Proteins in exhaled breath condensate from children with smear- or culture-positive pulmonary tuberculosis

Children aged 6 to 12 with pulmonary tuberculosis, confirmed by smear microscopy or culture of string-test samples, breathed normally for about 15 minutes into a chilled collection tube. Samples were taken at the start of anti-tuberculosis treatment. The study asked whether molecules shed by Mycobacterium tuberculosis in the lungs can be detected in breath. A filter in the device kept out whole bacteria, and a valve trapped saliva.

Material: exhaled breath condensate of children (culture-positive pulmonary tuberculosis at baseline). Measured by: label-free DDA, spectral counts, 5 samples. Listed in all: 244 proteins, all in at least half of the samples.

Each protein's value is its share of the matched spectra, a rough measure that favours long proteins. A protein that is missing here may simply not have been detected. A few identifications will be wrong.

Albumin (ALB): 80000 ppm; Complement C3 (C3): 36000 ppm; Apolipoprotein B-100 (APOB): 31000 ppm; Serotransferrin (TF): 28000 ppm; Alpha-2-macroglobulin (A2M): 27000 ppm; Complement C4-B (C4B): 26000 ppm; Alpha-1-antitrypsin (SERPINA1): 18000 ppm; Immunoglobulin gamma-1 heavy chain (P0DOX5): 16000 ppm.
Antithrombin-III (SERPINC1): 16000 ppm; Fibronectin (FN1): 15000 ppm; Inter-alpha-trypsin inhibitor heavy chain H2 (ITIH2): 15000 ppm; Actin, cytoplasmic 1 (ACTB): 14000 ppm; Fibrinogen alpha chain (FGA): 14000 ppm; Ceruloplasmin (CP): 14000 ppm; Apolipoprotein A-I (APOA1): 14000 ppm; Fibrinogen beta chain (FGB): 13000 ppm.
Immunoglobulin kappa light chain (P0DOX7): 13000 ppm; Hemopexin (HPX): 11000 ppm; Haptoglobin (HP): 11000 ppm; Inter-alpha-trypsin inhibitor heavy chain H3 (ITIH3): 10000 ppm; Thrombospondin-1 (THBS1): 9800 ppm; Inter-alpha-trypsin inhibitor heavy chain H1 (ITIH1): 9800 ppm; Fibrinogen gamma chain (FGG): 9600 ppm; Complement C5 (C5): 9100 ppm.
Alpha-1-antichymotrypsin (SERPINA3): 8100 ppm; Inter-alpha-trypsin inhibitor heavy chain H4 (ITIH4): 7800 ppm; Fibulin-1 (FBLN1): 7100 ppm; Immunoglobulin heavy constant gamma 2 (IGHG2): 7100 ppm; Transthyretin (TTR): 6600 ppm; Immunoglobulin heavy constant mu (IGHM): 6500 ppm; Plasma protease C1 inhibitor (SERPING1): 5900 ppm; Heparin cofactor 2 (SERPIND1): 5900 ppm.
Plasminogen (PLG): 5300 ppm; Alpha-1B-glycoprotein (A1BG): 5100 ppm; Complement factor B (CFB): 4800 ppm; Complement factor H (CFH): 4700 ppm; Vitamin D-binding protein (GC): 4300 ppm; Apolipoprotein A-IV (APOA4): 4000 ppm; Apolipoprotein E (APOE): 3900 ppm; Kininogen-1 (KNG1): 3900 ppm.
Complement component C9 (C9): 3800 ppm; Immunoglobulin heavy constant alpha 1 (IGHA1): 3700 ppm; Immunoglobulin lambda-1 light chain (P0DOX8): 3700 ppm; Elongation factor 1-alpha 1 (EEF1A1): 3700 ppm; Talin-1 (TLN1): 3600 ppm; Clusterin (CLU): 3600 ppm; Coagulation factor V (F5): 3500 ppm; Vinculin (VCL): 3400 ppm.
Vitronectin (VTN): 3300 ppm; Beta-2-glycoprotein 1 (APOH): 3300 ppm; Hornerin (HRNR): 3200 ppm; Histidine-rich glycoprotein (HRG): 3200 ppm; Lumican (LUM): 3200 ppm; Thyroxine-binding globulin (SERPINA7): 3100 ppm; Pregnancy zone protein (PZP): 3100 ppm; Keratin, type II cytoskeletal 6B (KRT6B): 3000 ppm.
Alpha-2-antiplasmin (SERPINF2): 3000 ppm; Tubulin alpha-1B chain (TUBA1B): 2900 ppm; Vitamin K-dependent protein S (PROS1): 2900 ppm; C4b-binding protein alpha chain (C4BPA): 2700 ppm; Zinc-alpha-2-glycoprotein (AZGP1): 2700 ppm; Hemoglobin subunit beta (HBB): 2600 ppm; Coagulation factor X (F10): 2600 ppm; Tubulin beta chain (TUBB): 2500 ppm.
Cartilage oligomeric matrix protein (COMP): 2500 ppm; Tetranectin (CLEC3B): 2500 ppm; Complement C2 (C2): 2400 ppm; Complement component C8 beta chain (C8B): 2300 ppm; Heat shock protein HSP 90-alpha (HSP90AA1): 2300 ppm; Complement component C7 (C7): 2200 ppm; Complement factor I (CFI): 2200 ppm; Hepatocyte growth factor activator serine protease (HGFAC): 2100 ppm.
Gelsolin (GSN): 2100 ppm; Insulin-like growth factor-binding protein complex acid labile subunit (IGFALS): 2000 ppm; Immunoglobulin lambda constant 2 (IGLC2): 2000 ppm; L-lactate dehydrogenase B chain (LDHB): 2000 ppm; Alpha-enolase (ENO1): 2000 ppm; Retinol-binding protein 4 (RBP4): 2000 ppm; Glyceraldehyde-3-phosphate dehydrogenase (GAPDH): 1900 ppm; Plasma kallikrein (KLKB1): 1900 ppm.
Hemoglobin subunit alpha (HBA1): 1900 ppm; Fructose-bisphosphate aldolase A (ALDOA): 1900 ppm; Kallistatin (SERPINA4): 1900 ppm; Actin, alpha skeletal muscle (ACTA1): 1800 ppm; Serum paraoxonase/arylesterase 1 (PON1): 1800 ppm; Complement C1s subcomponent (C1S): 1800 ppm; Alpha-2-HS-glycoprotein (AHSG): 1800 ppm; Complement component C6 (C6): 1700 ppm.
Angiotensinogen (AGT): 1700 ppm; Desmoplakin (DSP): 1700 ppm; Heat shock cognate 71 kDa protein (HSPA8): 1600 ppm; Keratin, type I cytoskeletal 16 (KRT16): 1600 ppm; Apolipoprotein A-II (APOA2): 1600 ppm; Phosphoglycerate kinase 1 (PGK1): 1500 ppm; Filaggrin-2 (FLG2): 1500 ppm; Complement component C8 alpha chain (C8A): 1500 ppm.
Transgelin-2 (TAGLN2): 1500 ppm; Transforming growth factor-beta-induced protein ig-h3 (TGFBI): 1400 ppm; Corticosteroid-binding globulin (SERPINA6): 1400 ppm; Attractin (ATRN): 1400 ppm; Alpha-1-acid glycoprotein 1 (ORM1): 1400 ppm; Peptidyl-prolyl cis-trans isomerase A (PPIA): 1400 ppm; Serum amyloid P-component (APCS): 1300 ppm; Complement C1r subcomponent (C1R): 1300 ppm.
Prothrombin (F2): 1300 ppm; Profilin-1 (PFN1): 1300 ppm; Heat shock 70 kDa protein 1A (HSPA1A): 1200 ppm; Alpha-1-acid glycoprotein 2 (ORM2): 1200 ppm; N-acetylmuramoyl-L-alanine amidase (PGLYRP2): 1200 ppm; Hepatocyte growth factor-like protein (MST1): 1100 ppm; Protein S100-A9 (S100A9): 1100 ppm; Afamin (AFM): 1100 ppm.
Carboxypeptidase N subunit 2 (CPN2): 1100 ppm; Serum amyloid A-4 protein (SAA4): 1100 ppm; Carboxypeptidase N catalytic chain (CPN1): 1100 ppm; Carboxypeptidase B2 (CPB2): 1100 ppm; L-lactate dehydrogenase A chain (LDHA): 1000 ppm; Immunoglobulin kappa variable 1-6 (IGKV1-6): 1000 ppm; Filamin-A (FLNA): 960 ppm; Coagulation factor IX (F9): 950 ppm.
Alpha-actinin-1 (ACTN1): 930 ppm; Peroxiredoxin-1 (PRDX1): 920 ppm; Apolipoprotein C-III (APOC3): 900 ppm; Immunoglobulin delta heavy chain (P0DOX3): 880 ppm; Pigment epithelium-derived factor (SERPINF1): 880 ppm; Ficolin-3 (FCN3): 880 ppm; Leucine-rich alpha-2-glycoprotein (LRG1): 870 ppm; Peroxiredoxin-2 (PRDX2): 870 ppm.
Apolipoprotein M (APOM): 870 ppm; Complement component C8 gamma chain (C8G): 870 ppm; Cathepsin D (CTSD): 870 ppm; Peroxiredoxin-6 (PRDX6): 860 ppm; Elongation factor 2 (EEF2): 830 ppm; Serpin B3 (SERPINB3): 830 ppm; Immunoglobulin heavy constant gamma 4 (IGHG4): 830 ppm; Glutathione peroxidase 3 (GPX3): 810 ppm.
Cholinesterase (BCHE): 810 ppm; Phosphatidylinositol-glycan-specific phospholipase D (GPLD1): 770 ppm; Immunoglobulin heavy variable 3-7 (IGHV3-7): 770 ppm; Pyruvate kinase PKM (PKM): 770 ppm; Sex hormone-binding globulin (SHBG): 750 ppm; Immunoglobulin alpha-2 heavy chain (P0DOX2): 750 ppm; Immunoglobulin heavy variable 3-15 (IGHV3-15): 750 ppm; Phospholipid transfer protein (PLTP): 750 ppm.
Plasma serine protease inhibitor (SERPINA5): 720 ppm; Immunoglobulin kappa variable 3-20 (IGKV3-20): 720 ppm; Protein S100-A8 (S100A8): 710 ppm; Triosephosphate isomerase (TPI1): 710 ppm; Keratin, type II cytoskeletal 6A (KRT6A): 690 ppm; Apolipoprotein D (APOD): 690 ppm; Apolipoprotein C-I (APOC1): 680 ppm; Immunoglobulin heavy constant gamma 3 (IGHG3): 670 ppm.
Suprabasin (SBSN): 630 ppm; Immunoglobulin heavy variable 1-69D (IGHV1-69D): 610 ppm; Selenoprotein P (SELENOP): 610 ppm; Probable non-functional immunoglobulin kappa variable 3-7 (IGKV3-7): 610 ppm; Factor VII-activating protease (HABP2): 600 ppm; Tropomyosin alpha-4 chain (TPM4): 600 ppm; Ubiquitin-ribosomal protein eL40 fusion protein (UBA52): 590 ppm; Complement C4-A (C4A): 570 ppm.
Immunoglobulin heavy variable 5-51 (IGHV5-51): 570 ppm; Apolipoprotein L1 (APOL1): 570 ppm; Haptoglobin-related protein (HPR): 570 ppm; Protein AMBP (AMBP): 570 ppm; Immunoglobulin kappa variable 2D-29 (IGKV2D-29): 540 ppm; ADP-ribosylation factor 1 (ARF1): 540 ppm; Secreted phosphoprotein 24 (SPP2): 540 ppm; Protein Z-dependent protease inhibitor (SERPINA10): 540 ppm.
Titin (TTN): 530 ppm; Eukaryotic initiation factor 4A-I (EIF4A1): 520 ppm; Junction plakoglobin (JUP): 510 ppm; Immunoglobulin kappa variable 4-1 (IGKV4-1): 510 ppm; Carbonic anhydrase 1 (CA1): 500 ppm; Immunoglobulin heavy variable 4-34 (IGHV4-34): 490 ppm; Caspase-14 (CASP14): 460 ppm; Gamma-glutamyl hydrolase (GGH): 460 ppm.
Protein AHNAK2 (AHNAK2): 440 ppm; GTP-binding nuclear protein Ran (RAN): 440 ppm; Probable non-functional immunoglobulin kappa variable 2D-24 (IGKV2D-24): 440 ppm; Desmoglein-1 (DSG1): 430 ppm; Coagulation factor XIII B chain (F13B): 430 ppm; Histone H2B type 1-D (H2BC5): 420 ppm; Immunoglobulin heavy variable 2-26 (IGHV2-26): 410 ppm; Immunoglobulin lambda variable 7-46 (IGLV7-46): 360 ppm.
Immunoglobulin lambda variable 9-49 (IGLV9-49): 360 ppm; Vitamin K-dependent protein Z (PROZ): 340 ppm; Coagulation factor XIII A chain (F13A1): 340 ppm; Coagulation factor XII (F12): 340 ppm; Immunoglobulin lambda variable 1-47 (IGLV1-47): 340 ppm; Beta-2-microglobulin (B2M): 340 ppm; Immunoglobulin kappa variable 1-8 (IGKV1-8): 330 ppm; Complement C1q subcomponent subunit B (C1QB): 330 ppm.
Hemoglobin subunit delta (HBD): 330 ppm; CD5 antigen-like (CD5L): 330 ppm; Sulfhydryl oxidase 1 (QSOX1): 310 ppm; Immunoglobulin heavy variable 4-28 (IGHV4-28): 300 ppm; Immunoglobulin kappa variable 3D-11 (IGKV3D-11): 300 ppm; Cadherin-5 (CDH5): 290 ppm; Ras-related protein Rap-1A (RAP1A): 290 ppm; Immunoglobulin lambda variable 3-19 (IGLV3-19): 280 ppm.
Immunoglobulin heavy variable 4-4 (IGHV4-4): 280 ppm; Lysozyme C (LYZ): 280 ppm; Immunoglobulin lambda variable 3-10 (IGLV3-10): 280 ppm; Immunoglobulin J chain (JCHAIN): 280 ppm; Immunoglobulin heavy variable 6-1 (IGHV6-1): 280 ppm; Immunoglobulin heavy variable 3-74 (IGHV3-74): 280 ppm; Phosphatidylcholine-sterol acyltransferase (LCAT): 270 ppm; Moesin (MSN): 250 ppm.
Apolipoprotein C-II (APOC2): 250 ppm; Adenylyl cyclase-associated protein 1 (CAP1): 250 ppm; Fatty acid-binding protein 5 (FABP5): 250 ppm; C-reactive protein (CRP): 250 ppm; Plastin-2 (LCP1): 250 ppm; Galectin-3-binding protein (LGALS3BP): 250 ppm; Complement C1q subcomponent subunit C (C1QC): 250 ppm; Keratin, type II cytoskeletal 78 (KRT78): 240 ppm.
Immunoglobulin heavy variable 3-53 (IGHV3-53): 240 ppm; F-box only protein 50 (NCCRP1): 220 ppm; Catalase (CAT): 210 ppm; Complement factor H-related protein 1 (CFHR1): 210 ppm; Immunoglobulin kappa variable 1-16 (IGKV1-16): 170 ppm; Immunoglobulin lambda variable 3-16 (IGLV3-16): 170 ppm; Immunoglobulin lambda variable 2-18 (IGLV2-18): 170 ppm; Immunoglobulin kappa variable 3D-15 (IGKV3D-15): 170 ppm.
Immunoglobulin kappa variable 1-5 (IGKV1-5): 170 ppm; Lipopolysaccharide-binding protein (LBP): 170 ppm; Biotinidase (BTD): 170 ppm; L-selectin (SELL): 170 ppm; Platelet basic protein (PPBP): 170 ppm; Prenylcysteine oxidase 1 (PCYOX1): 170 ppm; Adiponectin (ADIPOQ): 170 ppm; Complement C1r subcomponent-like protein (C1RL): 170 ppm.
Immunoglobulin heavy variable 3-49 (IGHV3-49): 170 ppm; Apolipoprotein C-IV (APOC4): 170 ppm; Mannose-binding protein C (MBL2): 150 ppm; Immunoglobulin lambda variable 3-9 (IGLV3-9): 150 ppm; Immunoglobulin heavy variable 3-72 (IGHV3-72): 140 ppm; Platelet factor 4 (PF4): 140 ppm; Immunoglobulin heavy variable 1-3 (IGHV1-3): 140 ppm; Immunoglobulin kappa variable 6D-21 (IGKV6D-21): 140 ppm.
Immunoglobulin mu heavy chain (P0DOX6): 140 ppm; Immunoglobulin heavy variable 3-30-5 (IGHV3-30-5): 140 ppm; Centrosome-associated protein 350 (CEP350): 140 ppm; Thioredoxin (TXN): 140 ppm.

The list is dominated by host plasma proteins such as albumin, complement C3 and C4-B, apolipoprotein B-100, transferrin, alpha-2-macroglobulin, fibrinogen and the inter-alpha-trypsin inhibitor heavy chains. These most likely come from the airway lining fluid. The study detected only 14 to 17 Mycobacterium tuberculosis proteins per child, far fewer than in smear-positive adults.